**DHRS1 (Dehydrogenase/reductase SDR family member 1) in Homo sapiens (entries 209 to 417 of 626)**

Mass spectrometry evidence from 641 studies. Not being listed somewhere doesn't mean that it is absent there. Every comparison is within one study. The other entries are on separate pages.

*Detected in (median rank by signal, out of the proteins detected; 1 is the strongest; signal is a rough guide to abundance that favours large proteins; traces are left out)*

• MDA-MB-415 cells	#2400 of 4000 (1 study)
• stem cell-derived cardiomyocyte aggregates	#2400 of 4000 (1 study)
• skin fibroblasts	#2500 of 4300 (6 studies, 1800 to 2900)
• MCF7 and T47D cells	#3300 of 7400 (1 study)
• occipital artery	#2500 of 4200 (1 study)
• pancreatic neuroendocrine neoplasm	#3200 of 7000 (1 study)
• Caco-2 cells	#2800 of 5200 (1 study)
• VL-17A cells	#3000 of 6100 (1 study)
• UPMM3 cells	#2200 of 3200 (1 study)
• high-grade glioma	#2600 of 4600 (1 study)
• CD4+ T cells	#3400 of 7700 (2 studies, 1600 to 5300)
• heart	#2500 of 4200 (1 study)
• MDA-MB-231 cells	#3100 of 6200 (13 studies, middle half 2900 to 4100)
• CD8+ CAR-T cells	#3100 of 6400 (1 study)
• iPSC-derived microglia	#3200 of 6700 (2 studies, 2900 to 3400)
• chronic lymphocytic leukemia cells	#2500 of 4000 (2 studies, 2300 to 2700)
• 22Rv1 cells	#2800 of 5100 (6 studies, 1900 to 4300)
• pancreatic tumor	#3600 of 8200 (2 studies, 3500 to 3600)
• renal proximal tubular epithelial cells (Homo sapiens with BK polyomavirus)	#3100 of 6400 (1 study)
• NB1 cells	#3600 of 8300 (2 studies, 3200 to 4000)
• neurons	#3000 of 5800 (1 study)
• aortic valve	#2400 of 3800 (1 study)
• RC-K8 cells	#3500 of 7800 (1 study)
• interventricular septum	#2900 of 5400 (1 study)
• PC-3 cells	#3400 of 7200 (6 studies, 2800 to 4600)
• 1BR3-hTERT cells	#3400 of 7400 (1 study)
• brain microvascular endothelial cells	#2800 of 5100 (2 studies, 2400 to 3200)
• hESC-derived organoids	#3400 of 7200 (1 study)
• RPE1 cells	#2800 of 5100 (2 studies, 2700 to 3000)
• peripheral blood leukocytes	#2500 of 4100 (1 study)
• CD34+ hematopoietic stem/progenitor cells	#3300 of 7000 (1 study)
• HFF-1 cells	#3400 of 7200 (2 studies, 3100 to 3700)
• 2-cell embryo	#3100 of 6100 (1 study)
• OE33 cells	#3000 of 5500 (1 study)
• OECM-1 cells	#3300 of 6700 (1 study)
• Tig120 fibroblasts	#2400 of 3500 (1 study)
• pelvis	#3000 of 5400 (1 study)
• neural progenitor cells	#3400 of 6700 (2 studies, 2500 to 4200)
• Capan-2 cells	#2900 of 4900 (1 study)
• differentiated neural progenitor cells	#3200 of 5900 (1 study)
• hTERT RPE-1 cells	#3500 of 7100 (3 studies, 1400 to 3900)
• iPSC-derived dopaminergic neurons	#3900 of 8800 (1 study)
• Huh7 cells (Homo sapiens with Severe acute respiratory syndrome coronavirus 2)	#3200 of 5900 (2 studies, 2000 to 4300)
• metastatic pancreatic ductal adenocarcinoma tumor	#3500 of 7000 (1 study)
• skull	#3000 of 5100 (1 study)
• Huh7 xenograft tumor (Homo sapiens with Mus musculus)	#2800 of 4400 (1 study)
• T47D cells	#3100 of 5600 (1 study)
• MRC-5 cells	#3200 of 5900 (1 study)
• iPSC-derived neurons	#3600 of 7500 (2 studies, 2200 to 5000)
• MCF-7 cells	#3400 of 6500 (16 studies, middle half 2500 to 4000)
• left atrium	#3100 of 5300 (1 study)
• LS180 cells	#4400 of 11000 (1 study)
• iPSC-derived neural cells	#3900 of 8300 (1 study)
• prefrontal cortex	#3900 of 8500 (1 study)
• bladder cancer cell lines	#3000 of 4900 (1 study)
• CD4+CCR6+ T cells	#3000 of 5000 (1 study)
• iPSC-derived retinal pigment epithelium	#3700 of 7600 (1 study)
• cultured breast cell line	#3500 of 6900 (1 study)
• iPSC-derived cardiac cells	#3500 of 6800 (1 study)
• myotubes	#3000 of 4800 (1 study)
• iPSC-derived midbrain progenitor cells	#3500 of 6700 (1 study)
• HT-29 cells	#4100 of 9100 (3 studies, 3600 to 4200)
• EBC-1 cells	#3600 of 7100 (1 study)
• vertebra	#3200 of 5700 (1 study)
• urothelial cells	#3700 of 7500 (1 study)
• urothelial cells (Homo sapiens with BK polyomavirus)	#3700 of 7500 (1 study)
• HFFF-TERT fibroblasts	#3400 of 6400 (2 studies, 2700 to 4100)
• endothelial cells	#2800 of 4300 (1 study)
• SW1990 cells	#3600 of 7000 (1 study)
• luminal progenitor cells	#3300 of 5800 (1 study)
• glioblastoma	#3900 of 8300 (2 studies, 3900 to 4000)
• HLE-B3 cells	#3000 of 4600 (1 study)
• KYSE-270 cells	#3900 of 8300 (1 study)
• bronchoalveolar lavage fluid	#3000 of 4600 (1 study)
• bone marrow mesenchymal stromal cells	#3300 of 5800 (1 study)
• peripheral blood leukemia cells	#3300 of 5600 (2 studies, 3200 to 3300)
• prostate cancer organoids	#3700 of 7100 (1 study)
• colon	#2900 of 4400 (4 studies, 2400 to 3000)
• MRC-5 cells (Homo sapiens with Simian adenovirus Y25 with Severe acute respiratory syndrome coronavirus 2)	#3400 of 5900 (1 study)
• A549 cells	#3800 of 7500 (14 studies, middle half 3500 to 4800)
• aortic smooth muscle cells	#3200 of 5300 (1 study)
• lentoid bodies	#4100 of 8700 (1 study)
• foreskin fibroblasts	#3700 of 7200 (1 study)
• SW480 cells	#3800 of 7400 (6 studies, 3100 to 5000)
• synovial fibroblasts	#3400 of 6000 (1 study)
• A431 cells	#4000 of 8000 (2 studies, 3600 to 4300)
• prostate cancer cells	#4400 of 9600 (1 study)
• SW620 cells	#3700 of 6800 (3 studies, 3000 to 4400)
• intermediate monocytes	#2900 of 4100 (1 study)
• cancer-associated fibroblasts	#3700 of 6700 (2 studies, 3300 to 4000)
• THP-1 macrophages	#3300 of 5600 (3 studies, 2100 to 3500)
• induced pluripotent stem cells	#3900 of 7800 (7 studies, 2100 to 4800)
• intracellular in epithelial cells (Pseudomonas aeruginosa with Homo sapiens)	#2900 of 4200 (1 study)
• MDA-MB-231-LM2 cells	#3400 of 5600 (1 study)
• T cells	#3300 of 5300 (2 studies, 3100 to 3400)
• HCT116 cells	#3800 of 7200 (13 studies, middle half 3600 to 4400)
• HPAC cells	#3500 of 6100 (1 study)
• induced neurons	#3900 of 7600 (3 studies, 2200 to 4800)
• pericytes (Homo sapiens with Human immunodeficiency virus 1 with Severe acute respiratory syndrome coronavirus 2)	#3700 of 6500 (1 study)
• embryonic stem cells	#4100 of 8100 (4 studies, 2500 to 5200)
• LS1034 cells	#4000 of 7900 (1 study)
• right atrium	#3300 of 5200 (2 studies, 3100 to 3500)
• SaOS-2 cells	#3800 of 7000 (1 study)
• myocardium	#3500 of 6000 (1 study)
• Huh7 cells	#4000 of 7600 (7 studies, 2100 to 4600)
• germinal vesicle oocytes	#3500 of 6000 (1 study)
• JHOC-5 cells	#3800 of 6900 (2 studies, 2900 to 4600)
• heart left ventricle	#3800 of 6800 (2 studies, 3300 to 4200)
• cortical organoids	#3200 of 4900 (1 study)
• HaCaT cells (Homo sapiens with Human alphaherpesvirus 1)	#3500 of 5800 (1 study)
• pericytes (Homo sapiens with Severe acute respiratory syndrome coronavirus 2)	#3700 of 6500 (1 study)
• HFFF-TERT fibroblasts (Homo sapiens with Human betaherpesvirus 5)	#4100 of 7800 (1 study)
• dermal lymphatic endothelial cells	#3100 of 4600 (1 study)
• DLD-1 cells	#4400 of 9300 (2 studies, 3900 to 5000)
• HFFF-TERT fibroblasts (Homo sapiens with Vaccinia virus)	#3700 of 6500 (2 studies, 3000 to 4500)
• SU.86.86 cells	#4100 of 7900 (1 study)
• LNCaP AI cells	#3800 of 6700 (1 study)
• A549 cells (Homo sapiens with Simian adenovirus Y25 with Severe acute respiratory syndrome coronavirus 2)	#3800 of 6400 (1 study)
• HEK293 cells	#4200 of 7900 (4 studies, 3200 to 6400)
• BT-474 cells	#3700 of 6100 (3 studies, 1900 to 3900)
• BT-549 cells	#4100 of 7500 (1 study)
• K562 cells	#4000 of 7100 (7 studies, 2400 to 4300)
• Jurkat cells	#4100 of 7500 (4 studies, 2800 to 4800)
• A549-hACE2 cells	#3900 of 6700 (1 study)
• T2 cells	#3200 of 4700 (1 study)
• osteoblasts	#4000 of 7100 (1 study)
• MM.1S cells	#4000 of 7000 (3 studies, 3100 to 4000)
• N/TERT keratinocytes	#3300 of 4700 (1 study)
• HFF-1 cells (Homo sapiens with Human betaherpesvirus 5)	#3400 of 5100 (1 study)
• HPNE cells	#3400 of 4900 (1 study)
• SUM159PT cells	#3600 of 5600 (3 studies, 2600 to 3800)
• neural stem cells	#4400 of 8400 (2 studies, 4100 to 4700)
• iPSC-derived astrocytes (Homo sapiens with JC polyomavirus)	#4200 of 7600 (1 study)
• NCI-H1568 cells	#4100 of 7200 (1 study)
• kidney tubular epithelial cells	#4600 of 9200 (1 study)
• medulloblastoma tumor	#4400 of 8300 (1 study)
• H460 cells	#4000 of 6500 (1 study)
• D283 Med cells	#4800 of 9600 (1 study)
• dermal microvascular endothelial cells	#3900 of 6500 (1 study)
• cultured cancer cells	#4500 of 8300 (1 study)
• colorectal cancer organoids	#3900 of 6300 (2 studies, 3400 to 4400)
• A549-hACE2 cells (Homo sapiens with Severe acute respiratory syndrome coronavirus 2)	#4000 of 6700 (1 study)
• memory T cells	#3700 of 5500 (1 study)
• MFM223 and MDA-MB-231 cells	#4100 of 6900 (1 study)
• Huh7 cells (Homo sapiens with MERS coronavirus)	#4100 of 6900 (1 study)
• HEK293T cells	#4300 of 7400 (4 studies, 350 to 5500)
• medulloblastoma	#4400 of 7700 (2 studies)
• TT cells	#4500 of 8100 (1 study)
• iPSC-derived myoblasts	#3800 of 5700 (1 study)
• left ventricle	#4000 of 6200 (3 studies, 2900 to 4100)
• colon cancer cells	#3900 of 6100 (1 study)
• SH-SY5Y cells	#4700 of 8900 (6 studies, 2300 to 6200)
• SK-MEL-2 cells	#4100 of 6600 (1 study)
• A549 cells (Homo sapiens with Influenza B virus)	#3700 of 5300 (1 study)
• HFFF-TERT fibroblasts (Homo sapiens with human cytomegalovirus)	#4300 of 7300 (1 study)
• DU145 cells	#4000 of 6200 (2 studies, 3900 to 4100)
• cholangiocytes	#4400 of 7500 (1 study)
• embryoid bodies	#5000 of 9500 (1 study)
• naive T cells	#3800 of 5400 (1 study)
• A-498 cells	#4400 of 7400 (1 study)
• liver sinusoidal endothelial cells	#4300 of 6800 (1 study)
• GSC456 glioblastoma stem cells	#4300 of 7000 (1 study)
• HAP1 cells	#4500 of 7200 (5 studies, 3900 to 5800)
• H441 cells	#4600 of 7700 (2 studies, 4200 to 5000)
• BJ-5ta cells	#4200 of 6400 (1 study)
• retinal pigment epithelium	#4500 of 7100 (1 study)
• cerebral organoids	#4600 of 7700 (2 studies, 4500 to 4800)
• 293T cells	#4700 of 7600 (1 study)
• midbrain organoids	#4300 of 6300 (1 study)
• A375 cells	#4700 of 7400 (4 studies, 2800 to 6100)
• 293T cells (Homo sapiens with Severe acute respiratory syndrome coronavirus 2)	#4700 of 7600 (1 study)
• MIA PaCa-2 cells	#4500 of 6900 (4 studies, 3100 to 6000)
• brain	#4300 of 6300 (1 study)
• cancer cell lines	#4400 of 6600 (1 study)
• Ramos cells	#4400 of 6600 (1 study)
• VCaP cells	#4600 of 7100 (1 study)
• IMR-90 cells	#4800 of 7500 (1 study)
• T-REx-293 cells	#5300 of 8900 (1 study)
• MelJuSo cells	#4600 of 6700 (1 study)
• HT-1080 cells	#5100 of 8200 (3 studies, 2200 to 5200)
• U2OS cells	#4600 of 6700 (3 studies, 2700 to 5200)
• KBM-7 cells	#4900 of 7500 (1 study)
• SNU-423 cells	#4600 of 6600 (1 study)
• COR-L24 cells	#5300 of 8500 (1 study)
• fibroblasts (Homo sapiens with Human betaherpesvirus 5)	#4800 of 6900 (1 study)
• trophectoderm-like cells	#5400 of 8600 (1 study)
• NCI-H929 cells	#5400 of 8500 (1 study)
• U937 cells	#5000 of 7300 (1 study)
• LM2 cells	#5100 of 7400 (1 study)
• 1321N1 cells	#6100 of 11000 (1 study)
• renal proximal tubular epithelial cells	#5200 of 7500 (1 study)
• JJN-3 cells	#5700 of 8400 (1 study)
• Flp-In T-REx 293 cells	#5700 of 8300 (1 study)
• lymphoma cell lines	#6000 of 9100 (1 study)
• PANC-1 cells	#6000 of 8600 (1 study)

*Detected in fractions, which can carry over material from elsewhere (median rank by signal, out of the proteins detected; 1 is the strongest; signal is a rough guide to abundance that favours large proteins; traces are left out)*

• THP-1 macrophages, lipid droplets	#60 of 1600 (1 study)
• SUM159PT cells, lipid droplets	#48 of 620 (1 study)
• N/TERT keratinocytes, cell surface	#140 of 2800 (1 study)
• HEK293T cells, microsomes	#290 of 6400 (1 study)
• liver, microsomes	#280 of 3800 (1 study)
• liver, RIPA-soluble fraction	#370 of 2200 (1 study)
• liver, low-speed pellet	#490 of 3600 (1 study)
• liver, RIPA-insoluble fraction	#380 of 1600 (1 study)
• PNT2 cells, membranes	#620 of 3000 (1 study)
• MDA-MB-231 cells, membranes	#980 of 4300 (1 study)
• retinal pigment epithelium, mitochondria-enriched fraction	#970 of 4100 (1 study)
• engineered vascular tissue, soluble extract	#1500 of 8100 (1 study)
• PC-3 cells, membranes	#1300 of 4600 (1 study)
• neuroblastoma xenograft, plasma membrane	#1300 of 4500 (1 study)